Title: Homo sapiens WD repeat-containing and planar cell polarity effector protein fritz homolog (WDPCP)

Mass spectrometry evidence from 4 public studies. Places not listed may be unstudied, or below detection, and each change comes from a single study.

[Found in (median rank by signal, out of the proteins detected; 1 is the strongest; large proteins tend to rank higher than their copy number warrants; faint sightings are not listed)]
- ovarian tumor [rank 620 of 8900 (1 study)]
- pancreas [rank 1900 of 6200 (1 study)]

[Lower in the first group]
- human SH-SY5Y neuroblastoma cells; differentiated vs undifferentiated, wild type: 4× (n=3)

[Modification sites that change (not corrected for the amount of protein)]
- S195 and/or S196 phosphorylation (O95876): human RPE1 epithelial cells; DYRK1B-SFB overexpression (doxycycline, 36 h) vs DYRK1B control line: 1.4× higher (n=2)